## Soluble proteome of Escherichia coli AB1157 carrying plasmid pUC18-Tn5053 [1-258 of 1032]

Escherichia coli K-12 strain AB1157 carries EcoKI, a Type I restriction-modification system whose restriction subunit HsdR can be degraded by the ClpXP protease in a process called restriction alleviation. These cells carried a high-copy pUC18 plasmid bearing the non-conjugative transposon Tn5053. The anti-restriction activity of Tn5053 was previously attributed to its ardD locus, but this study found that it is instead due to alleviation induced by the plasmid itself. The cells were grown in LB to mid-exponential phase, lysed by sonication, and the cleared soluble lysate was profiled by label-free mass spectrometry.

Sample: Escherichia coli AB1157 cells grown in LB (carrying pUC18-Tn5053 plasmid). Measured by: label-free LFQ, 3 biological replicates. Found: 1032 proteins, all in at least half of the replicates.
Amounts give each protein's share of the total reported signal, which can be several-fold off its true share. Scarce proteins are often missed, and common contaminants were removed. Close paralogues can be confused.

Symbol	Protein id	Protein	Amount (ppm)
tufB/tufA	P0CE48	Elongation factor Tu 2	99000
fusA	P0A6M8	Elongation factor G	51000
tnaA	P0A853	Tryptophanase	38000
groEL	P0A6F5	Chaperonin GroEL	26000
gapA	P0A9B2	Glyceraldehyde-3-phosphate dehydrogenase A	21000
rpsA	P0AG67	Small ribosomal subunit protein bS1	19000
dnaK	P0A6Y8	Chaperone protein DnaK	16000
aceE	P0AFG8	Pyruvate dehydrogenase E1 component	14000
tig	P0A850	Trigger factor	13000
tsf	P0A6P1	Elongation factor Ts	12000
rplI	P0A7R1	Large ribosomal subunit protein bL9	12000
gnd	P00350	6-phosphogluconate dehydrogenase, decarboxylating	12000
icd	P08200	Isocitrate dehydrogenase [NADP]	12000
fliC	P04949	Flagellin	11000
udp	P12758	Uridine phosphorylase	10000
pgk	P0A799	Phosphoglycerate kinase	10000
ahpC	P0AE08	Alkyl hydroperoxide reductase C	10000
lpdA	P0A9P0	Dihydrolipoyl dehydrogenase	10000
rpsC	P0A7V3	Small ribosomal subunit protein uS3	9900
aceF	P06959	Dihydrolipoyllysine-residue acetyltransferase component of pyruvate dehydrogenase complex	9900
rplF	P0AG55	Large ribosomal subunit protein uL6	9400
acnB	P36683	Aconitate hydratase B	9300
eno	P0A6P9	Enolase	9100
mdh	P61889	Malate dehydrogenase	8600
rplA	P0A7L0	Large ribosomal subunit protein uL1	8000
rpoB	P0A8V2	DNA-directed RNA polymerase subunit beta	7100
sodB	P0AGD3	Superoxide dismutase [Fe]	6500
rpsD	P0A7V8	Small ribosomal subunit protein uS4	6200
pflB	P09373	Formate acetyltransferase 1	6200
rplB	P60422	Large ribosomal subunit protein uL2	6000
rpoC	P0A8T7	DNA-directed RNA polymerase subunit beta'	6000
gltA	P0ABH7	Citrate synthase	5900
malE	P0AEX9	Maltose/maltodextrin-binding periplasmic protein	5700
rpsE	P0A7W1	Small ribosomal subunit protein uS5	5400
rpoA	P0A7Z4	DNA-directed RNA polymerase subunit alpha	5300
htpG	P0A6Z3	Chaperone protein HtpG	5300
rplE	P62399	Large ribosomal subunit protein uL5	5200
rplS	P0A7K6	Large ribosomal subunit protein bL19	5100
groES	P0A6F9	Co-chaperonin GroES	5000
tktA	P27302	Transketolase 1	5000
rbsB	P02925	Ribose import binding protein RbsB	4900
talB	P0A870	Transaldolase B	4700
sucB	P0AFG6	Dihydrolipoyllysine-residue succinyltransferase component of 2-oxoglutarate dehydrogenase complex	4600
ptsI	P08839	Phosphoenolpyruvate-protein phosphotransferase	4500
pnp	P05055	Polyribonucleotide nucleotidyltransferase	4400
rplQ	P0AG44	Large ribosomal subunit protein bL17	4400
asnS	P0A8M0	Asparagine--tRNA ligase	4300
crr	P69783	PTS system glucose-specific EIIA component	4300
rpsG	P02359	Small ribosomal subunit protein uS7	4100
cysK	P0ABK5	Cysteine synthase A	4100
rpsB	P0A7V0	Small ribosomal subunit protein uS2	4100
fbaA	P0AB71	Fructose-bisphosphate aldolase class 2	4000
glyS	P00961	Glycine--tRNA ligase beta subunit	4000
tpx	P0A862	Thiol peroxidase	3900
atpD	P0ABB4	ATP synthase subunit beta	3900
lysS	P0A8N3	Lysine--tRNA ligase	3800
atpA	P0ABB0	ATP synthase subunit alpha	3600
pheT	P07395	Phenylalanine--tRNA ligase beta subunit	3600
aldA	P25553	Lactaldehyde dehydrogenase	3600
sucC	P0A836	Succinate--CoA ligase [ADP-forming] subunit beta	3400
fabI	P0AEK4	Enoyl-[acyl-carrier-protein] reductase [NADH] FabI	3400
alaS	P00957	Alanine--tRNA ligase	3300
deoD	P0ABP8	Purine nucleoside phosphorylase DeoD-type	3300
cspC	P0A9Y6	Cold shock-like protein CspC	3200
rplK	P0A7J7	Large ribosomal subunit protein uL11	3200
infB	P0A705	Translation initiation factor IF-2	3000
serS	P0A8L1	Serine--tRNA ligase	3000
pepD	P15288	Cytosol non-specific dipeptidase	2900
grcA	P68066	Autonomous glycyl radical cofactor	2900
valS	P07118	Valine--tRNA ligase	2800
ileS	P00956	Isoleucine--tRNA ligase	2800
clpB	P63284	Chaperone protein ClpB	2800
oppA	P23843	Periplasmic oligopeptide-binding protein OppA	2800
ackA	P0A6A3	Acetate kinase	2800
metG	P00959	Methionine--tRNA ligase	2800
proS	P16659	Proline--tRNA ligase	2800
dapD	P0A9D8	2,3,4,5-tetrahydropyridine-2,6-dicarboxylate N-succinyltransferase	2800
galE	P09147	UDP-glucose 4-epimerase	2800
fabB	P0A953	3-oxoacyl-[acyl-carrier-protein] synthase 1	2700
gpmA	P62707	2,3-bisphosphoglycerate-dependent phosphoglycerate mutase	2700
rpsM	P0A7S9	Small ribosomal subunit protein uS13	2600
mglB	P0AEE5	D-galactose/methyl-galactoside binding periplasmic protein MglB	2600
guaB	P0ADG7	Inosine-5'-monophosphate dehydrogenase	2500
rplC	P60438	Large ribosomal subunit protein uL3	2500
cspE	P0A972	Cold shock-like protein CspE	2500
rpsK	P0A7R9	Small ribosomal subunit protein uS11	2500
aspS	P21889	Aspartate--tRNA ligase	2400
ompC	P06996	Outer membrane porin C	2400
malP	P00490	Maltodextrin phosphorylase	2300
rpsI	P0A7X3	Small ribosomal subunit protein uS9	2300
rplJ	P0A7J3	Large ribosomal subunit protein uL10	2300
pheS	P08312	Phenylalanine--tRNA ligase alpha subunit	2300
ptsH	P0AA04	Phosphocarrier protein HPr	2300
typA	P32132	GTP-binding protein TypA/BipA	2300
pykF	P0AD61	Pyruvate kinase I	2200
pta	P0A9M8	Phosphate acetyltransferase	2200
hldD	P67910	ADP-L-glycero-D-manno-heptose-6-epimerase	2100
ettA	P0A9W3	Energy-dependent translational throttle protein EttA	2100
sucD	P0AGE9	Succinate--CoA ligase [ADP-forming] subunit alpha	2100
rplX	P60624	Large ribosomal subunit protein uL24	2100
sucA	P0AFG3	2-oxoglutarate dehydrogenase E1 component	2100
pykA	P21599	Pyruvate kinase II	2000
gyrA	P0AES4	DNA gyrase subunit A	2000
deoB	P0A6K6	Phosphopentomutase	2000
rpsP	P0A7T3	Small ribosomal subunit protein bS16	2000
rplM	P0AA10	Large ribosomal subunit protein uL13	2000
accC	P24182	Biotin carboxylase	2000
iscS	P0A6B7	Cysteine desulfurase IscS	2000
deoA	P07650	Thymidine phosphorylase	2000
gcvP	P33195	Glycine dehydrogenase (decarboxylating)	1900
rpsH	P0A7W7	Small ribosomal subunit protein uS8	1900
guaA	P04079	GMP synthase [glutamine-hydrolyzing]	1900
rpsJ	P0A7R5	Small ribosomal subunit protein uS10	1900
rplO	P02413	Large ribosomal subunit protein uL15	1800
pyrG	P0A7E5	CTP synthase	1800
ndk	P0A763	Nucleoside diphosphate kinase	1800
purA	P0A7D4	Adenylosuccinate synthetase	1800
lon	P0A9M0	Lon protease	1800
ompA	P0A910	Outer membrane protein A	1800
pgi	P0A6T1	Glucose-6-phosphate isomerase	1800
secB	P0AG86	Protein-export protein SecB	1800
leuS	P07813	Leucine--tRNA ligase	1700
aspC	P00509	Aspartate aminotransferase	1700
rplD	P60723	Large ribosomal subunit protein uL4	1700
mtlD	P09424	Mannitol-1-phosphate 5-dehydrogenase	1700
nusA	P0AFF6	Transcription termination/antitermination protein NusA	1600
hslU	P0A6H5	ATP-dependent protease ATPase subunit HslU	1600
glmM	P31120	Phosphoglucosamine mutase	1600
trxB	P0A9P4	Thioredoxin reductase	1600
ahpF	P35340	Alkyl hydroperoxide reductase subunit F	1600
fabG	P0AEK2	3-oxoacyl-[acyl-carrier-protein] reductase FabG	1600
glnA	P0A9C5	Glutamine synthetase	1600
rplP	P0ADY7	Large ribosomal subunit protein uL16	1600
rplU	P0AG48	Large ribosomal subunit protein bL21	1600
glnH	P0AEQ3	Glutamine-binding periplasmic protein	1600
glpD	P13035	Aerobic glycerol-3-phosphate dehydrogenase	1600
fabA	P0A6Q3	3-hydroxydecanoyl-[acyl-carrier-protein] dehydratase	1500
gltX	P04805	Glutamate--tRNA ligase	1500
pckA	P22259	Phosphoenolpyruvate carboxykinase (ATP)	1500
rplL	P0A7K2	Large ribosomal subunit protein bL12	1500
deoC	P0A6L0	Deoxyribose-phosphate aldolase	1500
maeB	P76558	NADP-dependent malic enzyme	1400
rplV	P61175	Large ribosomal subunit protein uL22	1400
hupA	P0ACF0	DNA-binding protein HU-alpha	1400
glyA	P0A825	Serine hydroxymethyltransferase	1400
glmS	P17169	Glutamine--fructose-6-phosphate aminotransferase [isomerizing]	1400
glnS	P00962	Glutamine--tRNA ligase	1400
pepB	P37095	Peptidase B	1300
ppc	P00864	Phosphoenolpyruvate carboxylase	1300
hisS	P60906	Histidine--tRNA ligase	1300
fkpA	P45523	FKBP-type peptidyl-prolyl cis-trans isomerase FkpA	1300
katG	P13029	Catalase-peroxidase	1300
pepN	P04825	Aminopeptidase N	1300
grpE	P09372	Protein GrpE	1300
secA	P10408	Protein translocase subunit SecA	1200
tyrS	P0AGJ9	Tyrosine--tRNA ligase	1200
fumA	P0AC33	Fumarate hydratase class I, aerobic	1200
kbl	P0AB77	2-amino-3-ketobutyrate coenzyme A ligase	1200
hemL	P23893	Glutamate-1-semialdehyde 2,1-aminomutase	1200
rpsQ	P0AG63	Small ribosomal subunit protein uS17	1200
ppiB	P23869	Peptidyl-prolyl cis-trans isomerase B	1100
zwf	P0AC53	Glucose-6-phosphate 1-dehydrogenase	1100
slyD	P0A9K9	FKBP-type peptidyl-prolyl cis-trans isomerase SlyD	1100
miaB	P0AEI1	tRNA-2-methylthio-N(6)-dimethylallyladenosine synthase	1100
gpmI	P37689	2,3-bisphosphoglycerate-independent phosphoglycerate mutase	1100
adk	P69441	Adenylate kinase	1100
can	P61517	Carbonic anhydrase 2	1100
ppa	P0A7A9	Inorganic pyrophosphatase	1100
fabH	P0A6R0	Beta-ketoacyl-[acyl-carrier-protein] synthase III	1100
fabF	P0AAI5	3-oxoacyl-[acyl-carrier-protein] synthase 2	1000
clpP	P0A6G7	ATP-dependent Clp protease proteolytic subunit	1000
treC	P28904	Trehalose-6-phosphate hydrolase	1000
mdoG	P33136	Glucans biosynthesis protein G	1000
cdd	P0ABF6	Cytidine deaminase	1000
mtnN	P0AF12	5'-methylthioadenosine/S-adenosylhomocysteine nucleosidase	1000
ssb	P0AGE0	Single-stranded DNA-binding protein	1000
degP	P0C0V0	Periplasmic serine endoprotease DegP	990
argS	P11875	Arginine--tRNA ligase	990
cspA	P0A9X9	Cold shock protein CspA	990
ppsA	P23538	Phosphoenolpyruvate synthase	970
rho	P0AG30	Transcription termination factor Rho	970
prs	P0A717	Ribose-phosphate pyrophosphokinase	960
sdhA	P0AC41	Succinate dehydrogenase flavoprotein subunit	950
rplT	P0A7L3	Large ribosomal subunit protein bL20	940
thrS	P0A8M3	Threonine--tRNA ligase	940
efp	P0A6N4	Elongation factor P	930
speA	P21170	Biosynthetic arginine decarboxylase	930
sspA	P0ACA3	Stringent starvation protein A	900
hldE	P76658	Bifunctional protein HldE	900
topA	P06612	DNA topoisomerase 1	900
rpsR	P0A7T7	Small ribosomal subunit protein bS18	890
asd	P0A9Q9	Aspartate-semialdehyde dehydrogenase	880
lysU	P0A8N5	Lysine--tRNA ligase, heat inducible	860
prfC	P0A7I4	Peptide chain release factor RF3	820
yajQ	P0A8E7	Nucleotide-binding protein YajQ	820
nrdA	P00452	Ribonucleoside-diphosphate reductase 1 subunit alpha	810
serC	P23721	Phosphoserine aminotransferase	810
rplN	P0ADY3	Large ribosomal subunit protein uL14	800
gltB	P09831	Glutamate synthase [NADPH] large chain	800
gcvT	P27248	Aminomethyltransferase	790
ygfZ	P0ADE8	tRNA-modifying protein YgfZ	790
maoP	P0ADN2	Macrodomain Ori protein	790
prfB	P07012	Peptide chain release factor RF2	770
surA	P0ABZ6	Chaperone SurA	770
gyrB	P0AES6	DNA gyrase subunit B	770
fur	P0A9A9	Ferric uptake regulation protein	770
prlC	P27298	Oligopeptidase A	760
upp	P0A8F0	Uracil phosphoribosyltransferase	760
fabD	P0AAI9	Malonyl CoA-acyl carrier protein transacylase	750
ychF	P0ABU2	Ribosome-binding ATPase YchF	730
sthA	P27306	Soluble pyridine nucleotide transhydrogenase	720
proX	P0AFM2	Glycine betaine/proline betaine-binding periplasmic protein	720
fklB	P0A9L3	FKBP-type 22 kDa peptidyl-prolyl cis-trans isomerase	720
frr	P0A805	Ribosome-recycling factor	720
nadE	P18843	NH(3)-dependent NAD(+) synthetase	710
ribE	P61714	6,7-dimethyl-8-ribityllumazine synthase	710
aceA	P0A9G6	Isocitrate lyase	700
sodA	P00448	Superoxide dismutase [Mn]	700
purB	P0AB89	Adenylosuccinate lyase	700
cysS	P21888	Cysteine--tRNA ligase	690
clpX	P0A6H1	ATP-dependent Clp protease ATP-binding subunit ClpX	680
adhE	P0A9Q7	Bifunctional aldehyde-alcohol dehydrogenase AdhE	680
rnb	P30850	Exoribonuclease 2	680
luxS	P45578	S-ribosylhomocysteine lyase	670
nfsB	P38489	Oxygen-insensitive NAD(P)H nitroreductase	670
gmhA	P63224	Phosphoheptose isomerase	660
rpsS	P0A7U3	Small ribosomal subunit protein uS19	650
rfbB	P37759	dTDP-glucose 4,6-dehydratase 1	650
accA	P0ABD5	Acetyl-coenzyme A carboxylase carboxyl transferase subunit alpha	650
rpmD	P0AG51	Large ribosomal subunit protein uL30	640
flgE	P75937	Flagellar hook protein FlgE	630
ydgH	P76177	Protein YdgH	620
acnA	P25516	Aconitate hydratase A	620
ridA	P0AF93	2-iminobutanoate/2-iminopropanoate deaminase	620
pgm	P36938	Phosphoglucomutase	620
ftsZ	P0A9A6	Cell division protein FtsZ	610
infC	P0A707	Translation initiation factor IF-3	600
apt	P69503	Adenine phosphoribosyltransferase	600
dapA	P0A6L2	4-hydroxy-tetrahydrodipicolinate synthase	600
rapA	P60240	RNA polymerase-associated protein RapA	590
infA	P69222	Translation initiation factor IF-1	580
pepQ	P21165	Xaa-Pro dipeptidase	580
suhB	P0ADG4	Nus factor SuhB	580
nuoC	P33599	NADH-quinone oxidoreductase subunit C/D	580
fbp	P0A993	Fructose-1,6-bisphosphatase class 1	580
greA	P0A6W5	Transcription elongation factor GreA	580
mreB	P0A9X4	Cell shape-determining protein MreB	570
serA	P0A9T0	D-3-phosphoglycerate dehydrogenase	570
ybeZ	P0A9K3	PhoH-like protein	570
folE	P0A6T5	GTP cyclohydrolase 1	570
yhgF	P46837	Protein YhgF	560
acpP	P0A6A8	Acyl carrier protein	560
glf	P37747	UDP-galactopyranose mutase	550
tolB	P0A855	Tol-Pal system protein TolB	550
polA	P00582	DNA polymerase I	550
map	P0AE18	Methionine aminopeptidase	550
tcyJ	P0AEM9	L-cystine-binding protein TcyJ	550
rpsO	P0ADZ4	Small ribosomal subunit protein uS15	540

Values are each protein's share of the total protein signal, not absolute amounts. Translation factors such as EF-Tu and EF-G lead the list, followed by chaperones (GroEL, DnaK, trigger factor) and enzymes of glycolysis, the pentose phosphate pathway and the pyruvate dehydrogenase complex. Tryptophanase ranks near the top, as expected for cells using the amino acids in LB as a carbon source. Flagellin and periplasmic binding proteins for maltose and ribose are also prominent, so motility and periplasmic transport proteins contribute to this soluble fraction.